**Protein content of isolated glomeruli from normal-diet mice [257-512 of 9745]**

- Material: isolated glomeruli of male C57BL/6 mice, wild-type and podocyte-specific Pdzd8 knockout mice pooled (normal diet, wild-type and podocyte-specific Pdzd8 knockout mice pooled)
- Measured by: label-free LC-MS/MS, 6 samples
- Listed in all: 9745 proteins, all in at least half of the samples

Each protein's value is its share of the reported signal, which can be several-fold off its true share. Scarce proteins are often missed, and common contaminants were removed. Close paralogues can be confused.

| Gene | Amount (%) |
| --- | --- |
| Serpinb6 | 0.059 |
| Vps35 | 0.059 |
| Dnm2 | 0.058 |
| Tkt | 0.058 |
| Etfa | 0.058 |
| Flnc | 0.058 |
| Eif3a | 0.058 |
| Selenbp1 | 0.057 |
| Tuba1a | 0.057 |
| Copa | 0.057 |
| Uqcrc1 | 0.057 |
| Myl9 | 0.056 |
| Gstm1 | 0.056 |
| Cox4i1 | 0.056 |
| Tubb5 | 0.056 |
| Hk1 | 0.055 |
| Cand1 | 0.055 |
| Ehd2 | 0.055 |
| Rplp0 | 0.055 |
| Pdcd6ip | 0.054 |
| Sri | 0.054 |
| Rac1 | 0.054 |
| Gsta4 | 0.054 |
| Cavin2 | 0.054 |
| Myl12b | 0.053 |
| Capza2 | 0.053 |
| Vdac3 | 0.053 |
| Cyfip1 | 0.053 |
| Ddx5 | 0.053 |
| Dock5 | 0.053 |
| Copb1 | 0.052 |
| Myl3 | 0.052 |
| Cox5b | 0.052 |
| Mprip | 0.052 |
| Nme2 | 0.051 |
| Coro2b | 0.051 |
| Gnas | 0.051 |
| Tardbp | 0.05 |
| Pcbp1 | 0.05 |
| Arhgef12 | 0.05 |
| Anxa7 | 0.05 |
| Pabpc1 | 0.05 |
| Lima1 | 0.049 |
| Ddx1 | 0.049 |
| Nnt | 0.049 |
| Pi4k2a | 0.049 |
| Rps25 | 0.049 |
| Anxa11 | 0.049 |
| Rpl17 | 0.049 |
| Clic1 | 0.048 |
| Myo1b | 0.048 |
| Macroh2a2 | 0.048 |
| Acadl | 0.048 |
| Acsm2 | 0.048 |
| Hspa4 | 0.048 |
| Gnb1 | 0.048 |
| Kif5b | 0.048 |
| Ap2b1 | 0.048 |
| Immt | 0.048 |
| Glod4 | 0.048 |
| Top2b | 0.047 |
| Rps16 | 0.047 |
| Dctn1 | 0.047 |
| Itga8 | 0.047 |
| Ctnna1 | 0.047 |
| Vwa5a | 0.047 |
| Pygm | 0.047 |
| Arpc1b | 0.046 |
| Idh3a | 0.046 |
| Lama2 | 0.046 |
| Cotl1 | 0.046 |
| Rpl7 | 0.045 |
| Psap | 0.045 |
| Mme | 0.045 |
| Esd | 0.045 |
| Tcp1 | 0.045 |
| Acadm | 0.045 |
| Htt | 0.045 |
| Hnrnpl | 0.045 |
| Dld | 0.045 |
| Rpl5 | 0.044 |
| Usp5 | 0.044 |
| Uqcrfs1 | 0.044 |
| Sorbs3 | 0.044 |
| Septin11 | 0.044 |
| Ywhah | 0.044 |
| Ddb1 | 0.044 |
| Ckb | 0.044 |
| Esyt1 | 0.044 |
| Cndp2 | 0.044 |
| Tnks1bp1 | 0.044 |
| Phb1 | 0.044 |
| Snrnp200 | 0.043 |
| Rbbp9 | 0.043 |
| Hnrnpc | 0.043 |
| H2az1 | 0.043 |
| Tufm | 0.043 |
| Pdia6 | 0.043 |
| Tpm3 | 0.043 |
| Akr1a1 | 0.043 |
| Rpl4 | 0.043 |
| Syne1 | 0.043 |
| Shank3 | 0.043 |
| Hyou1 | 0.043 |
| Itgav | 0.043 |
| Eml1 | 0.042 |
| Cct2 | 0.042 |
| Lmcd1 | 0.042 |
| Arrb1 | 0.042 |
| Ywhag | 0.042 |
| Tubb4b | 0.042 |
| Slc25a11 | 0.042 |
| Pgd | 0.042 |
| Arpc1a | 0.042 |
| Gstp1 | 0.042 |
| Mtco2 | 0.042 |
| Nckap1 | 0.041 |
| Rpsa | 0.041 |
| Ppp1r12a | 0.041 |
| Oxct1 | 0.041 |
| Atp6v1a | 0.041 |
| Rpl13a | 0.041 |
| Fhl1 | 0.041 |
| Stip1 | 0.041 |
| Pea15 | 0.041 |
| Smc1a | 0.041 |
| Srsf1 | 0.041 |
| Cltb | 0.04 |
| Tjp2 | 0.04 |
| Atp5mf | 0.04 |
| Phb2 | 0.04 |
| Hspe1 | 0.04 |
| Ddx17 | 0.04 |
| Sorbs1 | 0.04 |
| Tpm2 | 0.04 |
| Hdgf | 0.04 |
| Gpd2 | 0.04 |
| Rps13 | 0.04 |
| Cpm | 0.039 |
| Rpl7a | 0.039 |
| Ak3 | 0.039 |
| Pdlim7 | 0.039 |
| Khsrp | 0.039 |
| Hdlbp | 0.039 |
| Uggt1 | 0.039 |
| Tubb2b | 0.039 |
| Idh1 | 0.039 |
| Rhoa | 0.038 |
| Dnpep | 0.038 |
| Eng | 0.038 |
| Zyx | 0.038 |
| Nampt | 0.038 |
| Prdx2 | 0.038 |
| Eif4a1 | 0.038 |
| Calb1 | 0.038 |
| Mrpl55 | 0.038 |
| Cyb5a | 0.038 |
| Tgfb1i1 | 0.038 |
| Septin9 | 0.038 |
| Hip1r | 0.038 |
| Ssb | 0.038 |
| Lims1 | 0.038 |
| Serpinb1a | 0.038 |
| Ap2m1 | 0.038 |
| Arhgef17 | 0.037 |
| Smc3 | 0.037 |
| Calu | 0.037 |
| Dars1 | 0.037 |
| Rps14 | 0.037 |
| Gpx1 | 0.037 |
| Wars1 | 0.037 |
| Prpf8 | 0.037 |
| Hnrnpr | 0.037 |
| Acads | 0.037 |
| Cdc42bpb | 0.037 |
| Gpx4 | 0.037 |
| Aldh9a1 | 0.037 |
| Eif3b | 0.037 |
| Aif1l | 0.036 |
| Fnbp1l | 0.036 |
| Arcn1 | 0.036 |
| Cnn2 | 0.036 |
| Fryl | 0.036 |
| Rab14 | 0.036 |
| Rock1 | 0.036 |
| Srsf3 | 0.036 |
| Fubp1 | 0.036 |
| Flot1 | 0.036 |
| Anp32a | 0.036 |
| Capns1 | 0.035 |
| Dag1 | 0.035 |
| Pgm2 | 0.035 |
| Col4a3 | 0.035 |
| Gstm2 | 0.035 |
| Ddost | 0.035 |
| Ctsd | 0.035 |
| Sntb2 | 0.035 |
| Adam10 | 0.035 |
| Rtn4 | 0.035 |
| Rpn2 | 0.035 |
| Ugp2 | 0.035 |
| Acadvl | 0.035 |
| Nucb1 | 0.035 |
| Npr1 | 0.035 |
| Clic3 | 0.034 |
| Sdhb | 0.034 |
| Atp2a2 | 0.034 |
| Alad | 0.034 |
| Prdx3 | 0.034 |
| Epb41l5 | 0.034 |
| Sucla2 | 0.034 |
| Ndufs1 | 0.034 |
| Pafah1b1 | 0.034 |
| Itpr3 | 0.034 |
| Ehd1 | 0.034 |
| Txn | 0.034 |
| Dbnl | 0.034 |
| Sf3b1 | 0.034 |
| Eef1g | 0.034 |
| Hip1 | 0.034 |
| Upf1 | 0.034 |
| Pygb | 0.033 |
| Col4a5 | 0.033 |
| Ppp1cb | 0.033 |
| C3 | 0.033 |
| Psme1 | 0.033 |
| Acaa2 | 0.033 |
| Rpl30 | 0.033 |
| Alpl | 0.033 |
| Rock2 | 0.033 |
| S100a13 | 0.033 |
| Copb2 | 0.033 |
| Ube2n | 0.032 |
| Mfge8 | 0.032 |
| Arhgef16 | 0.032 |
| Rpl23a | 0.032 |
| Rpl10a | 0.032 |
| Rpl27a | 0.032 |
| Flot2 | 0.032 |
| Rai14 | 0.032 |
| Dbi | 0.032 |
| Pacsin2 | 0.032 |
| Ckap5 | 0.032 |
| Rps19 | 0.032 |
| Slc25a12 | 0.032 |
| Kpnb1 | 0.032 |
| Cpne1 | 0.031 |
| Eif3c | 0.031 |
| Xpo1 | 0.031 |
| Atp5pd | 0.031 |
| Cmpk2 | 0.031 |
| Ass1 | 0.031 |
| Nid2 | 0.031 |
| Vat1 | 0.031 |
| Cavin1 | 0.031 |
| Agrn | 0.031 |